Saccharomyces cerevisiae YBL028C (UPF0642 protein YBL028C) [P38202]

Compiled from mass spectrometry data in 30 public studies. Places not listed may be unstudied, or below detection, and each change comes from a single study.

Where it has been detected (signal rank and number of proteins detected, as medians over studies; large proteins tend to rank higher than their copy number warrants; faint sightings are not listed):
* cultured cells  #1800 of 3700 (26 studies, middle half 1100 to 2200)

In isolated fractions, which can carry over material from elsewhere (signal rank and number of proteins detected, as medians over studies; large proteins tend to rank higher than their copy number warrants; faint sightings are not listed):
* cultured cells, crude membranes  #570 of 3500 (1 study)
* cultured cells, 78,000 g pellet  #690 of 2800 (1 study)

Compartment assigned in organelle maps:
* nucleus  yeast cells

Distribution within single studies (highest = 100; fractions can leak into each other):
* fractions of cultured cells: crude membranes 100, whole 53, ER membranes, Rtn1 immunoisolation 52, carbonate-washed membranes 12
* fractions of cultured cells: 100 kDa filter retentate 100, 30 kDa filter retentate 34, 50 kDa filter retentate 30
* fractions of cultured cells: 78,000 g pellet 100, cytosol 34, 24,000 g pellet 33, 1,000 g pellet 31, down to 12,000 g pellet 22

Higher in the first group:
* 2 h recovery vs YPE growth, wild type — Saccharomyces cerevisiae cells — 3.8x (n=3)

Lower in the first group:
* tunicamycin (4 h) vs untreated — wild-type Saccharomyces cerevisiae cells grown in SCD medium — 5.4x (n=4)
* rpn4 deletion vs wild type, both untreated — wild-type Saccharomyces cerevisiae cells grown in SCD medium — 2.2x (n=4)
* tunicamycin (4 h) vs untreated, in rpn4 deletion cells — wild-type Saccharomyces cerevisiae cells grown in SCD medium — 3.6x (n=4)
* Zeocin vs untreated, in wild-type cells — chromatin fraction of alpha-factor G1-arrested Saccharomyces cerevisiae cells — 2x (n=3)
* 2 h glycerol at 37°C vs glucose, wild type — Saccharomyces cerevisiae BY4741 cells — 2.4x (n=4)
* 2 ug/ml tunicamycin (3 h) vs untreated — whole-cell homogenate of Saccharomyces cerevisiae (strain SSY122) cells grown in SCD medium — 4.4x (n=3)
* prior heat shock vs no heat shock, 1 h glucose starvation — haploid Saccharomyces cerevisiae cells grown in SCD medium — 2.7x (n=4)
* prior heat shock vs no heat shock, 20 h glucose starvation — haploid Saccharomyces cerevisiae cells grown in SCD medium — 2.5x (n=4)
* prior heat shock vs no heat shock, 1 h glucose starvation with antimycin A — haploid Saccharomyces cerevisiae cells grown in SCD medium — 2.8x (n=4)

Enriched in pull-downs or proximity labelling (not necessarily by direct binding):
* Tpk2-TurboID pull-down vs wild type without TurboID — streptavidin pull-downs from Saccharomyces cerevisiae cells — quantified only in Tpk2-TurboID (n=2)